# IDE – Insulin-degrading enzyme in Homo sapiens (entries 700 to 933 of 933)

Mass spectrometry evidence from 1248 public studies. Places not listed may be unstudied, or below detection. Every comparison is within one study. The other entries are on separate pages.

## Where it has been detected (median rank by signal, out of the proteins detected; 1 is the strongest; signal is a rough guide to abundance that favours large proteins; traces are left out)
• CD4+ CAR-T cells; #2900 of 5100 (1 study)
• tonsil; #2800 of 5000 (1 study)
• naive T cells; #3000 of 5400 (1 study)
• blood platelets; #2600 of 4100 (1 study)
• diffuse intrinsic pontine glioma cells; #2500 of 3800 (1 study)
• pluripotent stem cell-derived neurons; #2600 of 4100 (1 study)
• double-positive cells; #3100 of 5800 (1 study)
• CD8+ CAR-T cells; #3400 of 6400 (1 study)
• HSMM-C3 cells; #2700 of 4100 (1 study)
• LGG275 astrocytoma cells; #3100 of 5300 (1 study)
• BLM cells; #3700 of 7700 (1 study)
• VL-17A cells; #3400 of 6100 (1 study)
• AC16 cells (Homo sapiens with Severe acute respiratory syndrome coronavirus 2); #2900 of 4400 (1 study)
• 451Lu cells; #2800 of 4000 (1 study)
• kidney tubules; #3100 of 5000 (1 study)
• N/TERT-1 keratinocytes; #3700 of 6900 (1 study)
• temporal cortex; #3100 of 4800 (2 studies, 2600 to 3600)
• neurons; #3500 of 5800 (1 study)
• brain; #4000 of 6300 (1 study)
• MD55A3 cells; #4900 of 7700 (1 study)

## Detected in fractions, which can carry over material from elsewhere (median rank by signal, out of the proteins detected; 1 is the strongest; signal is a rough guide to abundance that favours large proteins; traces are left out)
• fibroblasts, cytosol (Homo sapiens with Murine respirovirus); #220 of 5900 (1 study)
• fibroblasts, cytosol; #230 of 6100 (1 study)
• Huh7 cells, cytoplasm; #240 of 5700 (1 study)
• BLaER1 cells, chromatin; #270 of 4800 (1 study)
• blood serum, depleted of abundant proteins; #150 of 980 (2 studies, 140 to 160)
• DiFi cells, extracellular nanoparticles; #180 of 1300 (1 study)
• HEK293 cells, cytosol; #300 of 3500 (1 study)
• plasma cells, cell surface; #350 of 3500 (1 study)
• HEK293 cells, soluble fraction; #400 of 4300 (1 study)
• HNSCC cell lines, culture medium; #340 of 3000 (1 study)
• SUIT-2 cells, culture medium; #300 of 1900 (1 study)
• K562 cells, NP-40-soluble fraction; #500 of 5400 (1 study)
• LS1034 cells, culture medium; #630 of 5700 (1 study)
• colorectal cancer cell lines, culture medium; #550 of 4100 (1 study)
• colorectal cancer organoids, culture medium; #530 of 3700 (1 study)
• H522 cells, culture medium; #310 of 1300 (1 study)
• MDA-MB-231 cells, culture medium; #470 of 2800 (2 studies, 340 to 610)
• cancer-associated fibroblasts, culture medium; #570 of 4100 (1 study)
• pancreatic cancer cell lines, culture medium; #580 of 4100 (1 study)
• HCT116 cells, cytoplasm; #500 of 3000 (2 studies, 310 to 700)
• U937 cells, culture medium; #440 of 2100 (1 study)
• glioblastoma cells, culture medium; #460 of 2300 (1 study)
• HBEC34-KT cells, culture medium; #700 of 5000 (1 study)
• MDA-MB-231 cells, sheddome supernatant; #450 of 2100 (1 study)
• lung cancer cell lines, culture medium; #640 of 4100 (1 study)
• H1975 cells, culture medium; #350 of 1200 (1 study)
• MCF-7 cells, extracellular vesicles; #490 of 2300 (2 studies, 200 to 780)
• HCT116 cells, culture medium; #500 of 2400 (1 study)
• skin, amyloid fibril extract; #460 of 1900 (1 study)
• MHCC97L cells, extracellular vesicles; #430 of 1500 (1 study)
• MIA PaCa-2 cells, soluble fraction; #510 of 2000 (1 study)
• HT-29 cells, culture medium; #590 of 2200 (1 study)
• A549 cells, late endosomes (Homo sapiens with Influenza A virus); #1100 of 7200 (1 study)
• HUVEC, culture medium; #730 of 3100 (1 study)
• retina, lysis buffer extract; #900 of 4400 (1 study)
• hippocampus, lysis buffer extract; #900 of 4300 (1 study)
• PC-3 cells, extracellular vesicles; #830 of 3600 (1 study)
• MOLM-14 cells, extracellular vesicles; #740 of 2800 (1 study)
• MDA-MB-468 cells, culture medium; #700 of 2400 (1 study)
• metastatic melanoma tissue, extracellular vesicles; #1100 of 6000 (1 study)
• MIA PaCa-2 cells, culture medium; #750 of 2600 (1 study)
• HEK293 cells, nucleoplasm; #940 of 4000 (1 study)
• PANC-1 cells, culture medium; #790 of 2800 (1 study)
• PANC-1 cells, extracellular vesicles; #750 of 2500 (1 study)
• LNCaP cells, extracellular vesicles; #930 of 3800 (1 study)
• nasal epithelial cells, mucus; #950 of 4000 (1 study)
• bronchial epithelial cells, mucus; #950 of 4000 (1 study)
• HEK293F cells, cytoplasm; #1200 of 5700 (1 study)
• SW480 cells, culture medium; #1100 of 5100 (1 study)
• naive pluripotent stem cells, chromatin; #1200 of 5600 (1 study)
• K562 cells, lysosomal insoluble fraction; #960 of 3600 (1 study)
• A549 cells, early endosomes (Homo sapiens with Influenza A virus); #1400 of 7400 (1 study)
• HEK293 cells, mitochondria; #1100 of 4200 (1 study)
• engineered vascular tissue, soluble extract; #1600 of 8100 (1 study)
• HEK293T cells, microsomes; #1400 of 6400 (1 study)
• MDA-MB-231 cells, cytosol; #1200 of 4200 (1 study)
• fibroblasts, organelles (Homo sapiens with Murine respirovirus); #1600 of 6700 (1 study)
• fibroblasts, organelles; #1600 of 6700 (1 study)
• IMR-90 cells, soluble fraction; #1700 of 7100 (1 study)
• fibroblasts, nucleus (Homo sapiens with Murine respirovirus); #1700 of 6600 (1 study)
• fibroblasts, nucleus; #1700 of 6600 (1 study)
• engineered vascular tissue, ECM-enriched extract (guanidine); #1900 of 7800 (1 study)
• foreskin fibroblasts, cytoplasm; #1700 of 5900 (1 study)

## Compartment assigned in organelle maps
• cytosol; U2OS cells, Flp-In 293 cells, SGBS adipocytes, THP-1 cells, iPSC-CMs, CFBE41o- cells, A549 cells

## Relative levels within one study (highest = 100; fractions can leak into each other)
• kidney cancer cell lines 100, stomach cancer cell lines 82, large intestine cancer cell lines 71, haematopoietic and lymphoid cancer cell lines 70, down to autonomic ganglia cancer cell lines 40
• HT-29 cells 100, induced pluripotent stem cells 60, RKO cells 52
• ACHN cells 100, Caki-2 cells 74, Caki-1 cells 67, A-498 cells 50, down to ECRF24 cells 23
• MM6 cells 100, SET-2 cells 98, Mono-Mac-6 cells 96, UT-7 cells 90, down to MM1 cells 26
• SH-4 cells 100, A375 cells 96, SK-MEL-1 cells 83, G-361 cells 41, down to RPMI-7951 cells 34
• TT cells 100, COR-L24 cells 86, KYSE-270 cells 48, SU.86.86 cells 43
• embryonic stem cells 100, 2102Ep cells 77, foreskin fibroblasts 26
• fractions of trophectoderm stem cells: extracellular vesicles 100, whole 91, nanovesicles 48
• HCT116 cells 100, HEK293T cells 81, RPE1 cells 77, U2OS cells 45
• HuH-1 cells 100, HuH-6 cells 98, PLC/PRF/5 cells 90, Huh7 cells 85, down to SNU-387 cells 41
• MCF7 cells 100, NCI-H2030 cells 88, LPS141 cells 72, NCI-H1975 cells 68, down to BLM cells 22
• PANC-1 cells 100, SW1990 cells 95, AsPC-1 cells 88, Panc 10.05 cells 79, down to MIA PaCa-2 cells 43
• HuH-1 cells 100, Huh-6 cells 97, PLC/PRF/5 cells 89, Huh7 cells 84, down to SNU-387 cells 41
• NCI-H1437 cells culture medium 100, NCI-H1975 cells culture medium 71, NCI-H23 cells culture medium 44
• PANC-1 cells 100, PANC-1 and stellate cell co-culture 79, pancreatic stellate cells 40
• fractions of neural stem cells: cytosol 100, whole 94, nucleus 22
• fractions of HEK293T cells: whole 100, microsomes 76, REEP5-positive ER membrane vesicles 57
• fractions of MDA-MB-231 cells: large extracellular vesicles 100, motile vesicles 82, blebbisomes 66, small extracellular vesicles 29

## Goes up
• EBV infection (4 days) vs uninfected [primary B cells isolated from human peripheral blood and cultured]: 1.8x (n=3)
• EBV infection (7 days) vs uninfected [primary B cells isolated from human peripheral blood and cultured]: 1.7x (n=3)
• EBV infection (14 days) vs uninfected [primary B cells isolated from human peripheral blood and cultured]: 1.7x (n=3)
• EBV infection (28 days) vs uninfected [primary B cells isolated from human peripheral blood and cultured]: 2.1x (n=3)
• triple-negative breast tumor vs matched adjacent non-tumor tissue [surgically resected breast tissue from patients with triple-negative breast cancer]: 1.8x (n=9)
• SARS-CoV-2 infection (24 h) vs mock [human Calu-3 cells]: 1.5x (n=3)
• 48 h after BCR stimulation vs before stimulation [primary chronic lymphocytic leukemia B cells from peripheral blood of patients, cultured ex vivo]: 1.9x (n=6)
• 96 h after BCR stimulation vs before stimulation [primary chronic lymphocytic leukemia B cells from peripheral blood of patients, cultured ex vivo]: 2.8x (n=6)
• gefitinib-resistant HCC827/GR vs parental HCC827 [human HCC827 lung adenocarcinoma cells]: 5.6x (n=3)
• MG132 vs DMSO in cysteine-free medium [human HEK293T cells]: 1.6x (n=4)
• Zika virus infection vs mock, in empty-vector control cells [human Huh7.5 hepatoma cells transduced with lentivirus]: 1.6x (n=4)
• dengue virus 2 infection vs mock, in empty-vector control cells [human Huh7.5 hepatoma cells transduced with lentivirus]: 1.8x (n=5)
• serum starvation (0.01% FBS, 1 day) vs complete medium [proliferative early-passage human IMR90 lung fibroblasts]: 1.5x (n=3)
• iPSC 201B7 vs parental dermal fibroblasts [human induced pluripotent stem cells 201B7 vs human dermal fibroblasts HDF1388 in culture]: 1.6x (n=3)
• pro-fibrotic conditions (no bFGF, higher seeding density) vs control (bFGF) [decellularized extracellular matrix deposited by iPSC-derived cardiac fibroblasts]: 2.8x (n=3)
• differentiation day 4 (96 h) vs proliferating myoblasts (day -1) [immortalized human KM155C25 skeletal muscle satellite cells]: 1.4x (n=3)
• hepatocellular carcinoma tumor vs adjacent non-tumor tissue [liver tissue from patients with hepatocellular carcinoma]: 1.6x (n=124)
• M1 macrophages vs monocytes [monocyte-derived myeloid cells from healthy human blood donors vs monocytes from healthy human blood donors]: 1.9x (n=3)
• M2 macrophages vs monocytes [monocyte-derived myeloid cells from healthy human blood donors vs monocytes from healthy human blood donors]: 1.8x (n=3)
• 100 nM crenolanib vs DMSO control [extracellular vesicles secreted by human MOLM-14 acute myeloid leukemia cells]: 1.5x (n=3)
• 10 nM crenolanib plus 50 nM HPI-1 vs DMSO control [extracellular vesicles secreted by human MOLM-14 acute myeloid leukemia cells]: 1.3x (n=3)
• differentiation medium vs proliferation medium [immortalized human skeletal muscle cells (7304.1 line) in differentiation medium vs immortalized human skeletal muscle cells (7304.1 line) in proliferation medium]: 1.6x (n=3)
• neutrophils from G-CSF-treated donors vs healthy donors [cytosol of neutrophils from human blood]: 12x (n=3)
• 48 h after enzymatic dissociation vs undissociated monolayer [human induced pluripotent stem cell-derived retinal pigment epithelium monolayers]: 1.3x (n=3)
• 7 days after wounding vs 1 day after wounding [full-thickness skin biopsies from leg wounds of healthy older adults]: 1.4x (n=14)
• 1 nM R1881 for 28 h vs DMSO [human VCaP prostate cancer cells after 2 days in hormone-deprived medium]: 1.7x (n=3)

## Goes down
• 22Rv1 prostate cancer cells vs benign RWPE-1 cells, both in MEM [human 22Rv1 prostate cancer cells vs human RWPE-1 benign prostate epithelial cells]: 2x (n=3)
• PTGES3 CRISPRi knockdown vs control sgRNA [human 22Rv1 prostate cancer cells expressing CRISPRi]: 1.5x (n=3)
• adipogenic differentiation (14 days) vs undifferentiated [human bone marrow-derived mesenchymal stromal cells expanded in culture]: 2x (n=5)
• BT-549 triple-negative breast cancer cells vs non-tumorigenic MCF-10A cells [human BT-549 breast cancer cells vs human MCF-10A breast epithelial cells]: 1.6x (n=9)
• day 25 vs day 0 of differentiation [human cerebral organoids derived from stem cells]: 1.3x (n=4)
• day 43 vs day 0 of differentiation [human cerebral organoids derived from stem cells]: 1.5x (n=4)
• day 70 vs day 0 of differentiation [human cerebral organoids derived from stem cells]: 1.7x (n=4)
• day 120 vs day 0 of differentiation [human cerebral organoids derived from stem cells]: 1.9x (n=4)
• cortical organoids (IDMA medium) vs undifferentiated iPSCs [10-week cortical organoids differentiated from human induced pluripotent stem cells vs human induced pluripotent stem cells (UCLiOO017-A-1 line)]: 6.8x (n=3)
• cortical organoids (BrainPhys medium) vs undifferentiated iPSCs [10-week cortical organoids differentiated from human induced pluripotent stem cells vs human induced pluripotent stem cells (UCLiOO017-A-1 line)]: 5.9x (n=3)
• 14 days of differentiation (PBS) vs undifferentiated [human neural stem cells differentiated in culture for 14 days vs human neural stem cells in culture]: 1.8x (n=3)
• 30 days of differentiation vs undifferentiated stem cells [human neocortex-derived neuroepithelial stem cell cultures]: 1.9x (n=3)
• 60 days of differentiation vs undifferentiated stem cells [human neocortex-derived neuroepithelial stem cell cultures]: 1.9x (n=3)
• 90 days of differentiation vs undifferentiated stem cells [human neocortex-derived neuroepithelial stem cell cultures]: 2x (n=3)
• 120 days of differentiation vs undifferentiated stem cells [human neocortex-derived neuroepithelial stem cell cultures]: 1.9x (n=2)
• Barrett's esophagus vs normal esophagus [esophageal biopsies from humans]: 3.1x (n=5)
• day 20 of HC3X differentiation vs day 0 undifferentiated [human induced pluripotent stem cells undergoing hepatogenic differentiation]: 1.6x (n=4)
• MG132 (from 2 h after infection) vs no MG132, in vaccinia virus infection at 12 h [human HFFF-TERT fibroblasts]: 1.3x (n=3)
• Ngn2-induced neurons (18 days) vs hiPSCs [human hiPSC-derived Ngn2-induced neurons vs human hiPSCs]: 4x (n=2)
• day 4 vs day 0 of neuronal differentiation [H9 human embryonic stem cells differentiating into induced neurons by NGN2 induction]: 1.6x (n=2)
• day 6 vs day 0 of neuronal differentiation [H9 human embryonic stem cells differentiating into induced neurons by NGN2 induction]: 2x (n=2)
• day 8 vs day 0 of neuronal differentiation [H9 human embryonic stem cells differentiating into induced neurons by NGN2 induction]: 2x (n=2)
• day 10 vs day 0 of neuronal differentiation [H9 human embryonic stem cells differentiating into induced neurons by NGN2 induction]: 2.2x (n=2)
• day 12 vs day 0 of neuronal differentiation [H9 human embryonic stem cells differentiating into induced neurons by NGN2 induction]: 2.5x (n=2)
• 9 days of differentiation vs undifferentiated iPSCs [human iPSC-derived NGN2-induced glial-free excitatory neurons (igNeurons) differentiated from iPSCs]: 4x (n=3)
• day 40 neurons vs undifferentiated iPSCs [human iPSC-derived NGN2-induced glial-free excitatory neurons (igNeurons) differentiated from iPSCs]: 7.3x (n=3)
• day 7 of neuronal induction vs undifferentiated iPSCs [human iPSC-derived cells carrying doxycycline-inducible NGN2, cultured feeder-free]: 2x (n=3)
• day 14 of neuronal induction vs undifferentiated iPSCs [human iPSC-derived cells carrying doxycycline-inducible NGN2, cultured feeder-free]: 2.5x (n=3)
• day 60 vs day 5 of maturation, wild type [human iPSC-derived cardiomyocytes]: 2.6x (n=3)
• day 3 of neuronal differentiation vs undifferentiated iPSCs [human KOLF2.1J iPSCs differentiated into neurons in culture]: 1.5x (n=5)
• day 7 of neuronal differentiation vs undifferentiated iPSCs [human KOLF2.1J iPSCs differentiated into neurons in culture]: 3.6x (n=5)
• day 10 of neuronal differentiation vs undifferentiated iPSCs [human KOLF2.1J iPSCs differentiated into neurons in culture]: 4.3x (n=5)
• day 14 of neuronal differentiation vs undifferentiated iPSCs [human KOLF2.1J iPSCs differentiated into neurons in culture]: 5.3x (n=5); this study has 2 more such comparisons
• day 5 vs day 0 of doxycycline-induced NGN3 differentiation [human NGN3-inducible iPSC-derived neurons (NGN3m line) differentiated in culture]: 2.5x (n=3)
• day 5 vs day 3 of doxycycline-induced NGN3 differentiation [human NGN3-inducible iPSC-derived neurons (NGN3m line) differentiated in culture]: 1.8x (n=3)
• day 7 of differentiation vs day 0 iPSCs [human Ff-I01 iPSCs differentiated into hepatocyte-like cells in 2D culture]: 3x (n=3)
• day 9 of differentiation vs day 0 iPSCs [human Ff-I01 iPSCs differentiated into hepatocyte-like cells in 2D culture]: 2.6x (n=3)
• day 11 of differentiation vs day 0 iPSCs [human Ff-I01 iPSCs differentiated into hepatocyte-like cells in 2D culture]: 2.9x (n=3)
• day 13 of differentiation vs day 0 iPSCs [human Ff-I01 iPSCs differentiated into hepatocyte-like cells in 2D culture]: 2.5x (n=3); this study has 2 more such comparisons
• apical-out suspension culture vs Matrigel culture, both in differentiation medium for 6 days [human jejunal enteroids derived from adult stem cells]: 1.7x (n=4)
• day 15 of differentiation vs day 0, wild type [human LUHMES cells differentiated towards neurons in culture]: 3.4x (n=3)
• fixed for 24 h (1) vs fresh [single human MDA cells]: 1.8x (n=19)
• pancreatic ductal adenocarcinoma vs normal [formalin-fixed paraffin-embedded pancreas tissue from people]: 1.9x (n=9)
• 500 nM brequinar (7 days) vs DMSO [human PaTu-8902 pancreatic cancer cells]: 1.7x (n=3)
• 5 uM brequinar (7 days) vs DMSO [human PaTu-8902 pancreatic cancer cells]: 2x (n=3)
• PC3 prostate cancer cells vs benign RWPE-1 cells, both in MEM [human PC3 prostate cancer cells vs human RWPE-1 benign prostate epithelial cells]: 2x (n=3)
• day 3 vs day 0 of neuronal induction, 2D culture [human ReNcell neural stem cells differentiated into neurons]: 1.6x (n=2)
• day 8 vs day 0 of neuronal induction, 2D culture [human ReNcell neural stem cells differentiated into neurons]: 2x (n=2)
• day 18 vs day 0 of neuronal induction, 2D culture [human ReNcell neural stem cells differentiated into neurons]: 2.1x (n=2)
• day 3 vs day 0 of neuronal induction, 3D culture [human ReNcell neural stem cells differentiated into neurons]: 1.5x (n=2); this study has 2 more such comparisons
• differentiated vs undifferentiated, wild type [human SH-SY5Y neuroblastoma cells]: 1.7x (n=3)
• retinoic acid in 10% FBS for 6 days vs undifferentiated [human SH-SY5Y neuroblastoma cells]: 1.7x (n=3)
• oxaliplatin vs untreated, both with OGT knockdown [human SW620 colorectal cancer cells]: 2.4x (n=3)
• TNF plus Smac mimetic plus IDN-6556 (7 h) vs untreated [culture supernatant of human U937 cells]: 1.6x (n=4)

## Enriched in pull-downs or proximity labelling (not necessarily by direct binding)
• CD9-TurboID vs cytosolic TurboID, 30 min biotin [streptavidin pull-downs of biotinylated proteins from CD9-knockout human A549 lung epithelial cells]: quantified only in CD9 uninfected 30 min (n=3)
• heparin pull-down vs biotin alone [pull-downs with NeutrAvidin beads from lysates of human bone marrow stromal cells]: quantified only in heparin (n=5)
• full-length MKLP2-GFP pull-down vs GFP alone [GFP pull-downs from human cells]: quantified only in MKLP2 full-length (n=3)
• IL-23alpha co-IP vs empty vector, both UV-irradiated [co-immunoprecipitates from transfected human cells]: quantified only in IL-23alpha wt UV (n=3)
• RAF1 catalytic domain-TurboID vs GFP-TurboID, both serum starved for 20 h [streptavidin pull-downs of biotinylated proteins from human cells with doxycycline-inducible TurboID fusions]: 2x (n=3)
• cytosolic IDE-TurboID vs MTS-Ova TurboID control, both with biotin [streptavidin pull-downs of biotinylated proteins from lentivirally transduced human HEK293 cells]: 3900x (n=4)
• CPOX-HA pull-down vs mock [anti-HA pull-downs from human HEK293 cells]: 3.1x (n=4)
• AIFM1-HA pull-down vs mock [anti-HA pull-downs from human HEK293T AIFM1 knockout cells]: quantified only in AIFM1-HA (n=4)
• FICD-FLAG pull-down vs untagged FICD control [anti-FLAG pull-downs from human HEK293T cells co-expressing FICD and PLD3]: 2.4x (n=3)
• WEL028 (1 µM, 48 h) probe pull-down vs DMSO vehicle, FES S700C knock-in [WEL028 probe streptavidin pull-downs from human HL-60 cells differentiated towards macrophages with PMA (16 nM, 48 h)]: quantified only in S700C WEL028 (n=3)
• GFP-PRICKLE1 pull-down vs GFP alone [anti-GFP pull-downs from human MDA-MB-231 breast cancer cells stably expressing GFP or GFP-PRICKLE1]: quantified only in GFP-PRICKLE1 (n=2)
• BRCA1 lacking exon 11 pull-down vs empty vector pull-down [anti-TY-1 pull-downs from human RPE1 hTERT TP53-/- BRCA1-/- cells with dox-inducible BRCA1 constructs]: quantified only in BRCA1 delta11 (n=3)
• Flag-Tet2CD pull-down vs empty vector pull-down [anti-FLAG pull-downs from human SW480 colon cancer cells]: quantified only in SW480 Tet2CD (n=3, technical repeats)
• Flag-Tet2CD pull-down vs empty vector pull-down [anti-FLAG pull-downs from human SW620 colon cancer cells]: quantified only in SW620 Tet2CD (n=3, technical repeats)

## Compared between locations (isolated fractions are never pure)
• embryonal carcinoma cells vs foreskin fibroblasts [Homo sapiens]: 2.5x higher (n=3)
• immune-enriched vs tumor-enriched cellular neighborhood [archival FFPE triple-negative breast cancer tissue, laser-microdissected cellular neighborhoods]: 1.8x higher (n=4)
• nucleus vs cytoplasm in mock-infected cells [Homo sapiens cultured cells]: 6.3x lower (n=4)
• exomeres vs extracellular vesicle pellet, 2D culture [conditioned medium of human DiFi colorectal cancer cells]: 3.7x higher (n=3)
• supermeres vs extracellular vesicle pellet, 2D culture [conditioned medium of human DiFi colorectal cancer cells]: 3x higher (n=3)
• exomeres vs extracellular vesicle pellet, 3D culture [conditioned medium of human DiFi colorectal cancer cells]: 4.7x higher (n=3)
• embryonic stem cells vs foreskin fibroblasts [Homo sapiens]: 3.8x higher (n=3)
• fibroblastic foci vs IPF alveoli [laser-capture microdissected formalin-fixed lung tissue from humans]: 2.1x higher (n=12)
• foreskin fibroblasts vs H9 embryonic stem cells [Homo sapiens]: 1.4x lower (n=3)
• foreskin fibroblasts vs HS980 embryonic stem cells [Homo sapiens]: 1.4x lower (n=3)
• nuclear vs cytoplasmic fraction, mock-infected [Homo sapiens foreskin fibroblasts]: 5.4x lower (n=3)
• nuclear fraction vs cytoplasmic fraction [Homo sapiens HEK293F cells]: 4.9x lower (n=4)
• microsomes vs cell lysate [human HEK293T cells expressing cleavable epitope-tagged REEP5]: 1.4x lower (n=3)
• HT-29 cells vs iPSCs [Homo sapiens]: 1.7x higher (n=3)
• Huh-7 Lunet hepatoma cells vs HEK293 cells [Homo sapiens]: 2x higher (n=4)
• neurites vs somata, wild-type ZNF804A [Homo sapiens iPSC-derived cortical neurons]: 2.1x higher (n=5)
• KURAMOCHI vs CAOV3 cells [Homo sapiens]: 1.8x lower (n=6)
• low-density vs normal-density neutrophils, both from G-CSF-treated donors [Homo sapiens]: 1.7x higher (n=6)
• low-density vs normal-density neutrophils, both after surgery [Homo sapiens]: 4.5x higher (n=4)
• MoVes vs small EVs [extracellular vesicles from human MDA-MB-231 breast cancer cells]: 2.8x higher (n=3)
• nucleus vs whole cell input [human neural stem cells]: 3.4x lower (n=4)
• nucleus vs cytosol [human neural stem cells]: 4x lower (n=4)
• hSYN1::dTomato+ neurons vs SOX2::EGFP+ progenitors at day 40 [Homo sapiens]: 1.4x lower (n=3)
• hSYN1::dTomato+ neurons vs SOX2::EGFP+ progenitors at day 120 [Homo sapiens]: 1.4x lower (n=3)
• islets vs exocrine tissue, non-pregnant [Homo sapiens]: 2.4x lower (n=6)
• stroma vs tumor epithelium [Homo sapiens]: 1.6x lower (n=15)
• small extracellular vesicles vs cell lysate [human SW480 colorectal cancer cells]: 2.1x lower (n=3)
• large extracellular vesicles vs cell lysate [human SW480 colorectal cancer cells]: 2.3x lower (n=3)
• small membrane-bound remnants vs cell lysate [human SW480 colorectal cancer cells]: 2x lower (n=3)
• small extracellular vesicles vs cell lysate [human SW620 colorectal cancer cells]: 2.3x lower (n=3)
• extruded nanovesicles vs whole cell lysate [Homo sapiens trophectoderm stem cells]: 2.1x lower (n=5)

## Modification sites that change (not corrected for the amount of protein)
• K206 acetylation (P14735): HDAC3 knockout with catalytically inactive HDAC3 vs wild type [human HAP1 cells]: 1.5x lower (n=3)
• K217 acetylation (P14735): HDAC3 knockout with catalytically inactive HDAC3 vs wild type [human HAP1 cells]: 1.3x lower (n=3)
• K223 acetylation (P14735): HDAC3 knockout with catalytically inactive HDAC3 vs wild type [human HAP1 cells]: 1.5x lower (n=3)
• K308 acetylation (P14735): HDAC3 knockout with catalytically inactive HDAC3 vs wild type [human HAP1 cells]: 1.3x lower (n=3)
• K899 acetylation (P14735): HDAC2 knockout with catalytically inactive HDAC2 vs wild type [human HAP1 cells]: 1.7x lower (n=3)
• K899 acetylation (P14735): HDAC3 knockout with catalytically inactive HDAC3 vs wild type [human HAP1 cells]: 1.6x lower (n=3)
• K929 ubiquitylation (GlyGly on lysine) (P14735): atrial fibrillation vs sinus rhythm [left atrial appendage tissue of patients undergoing cardiac valve surgery]: 1.9x lower (n=3)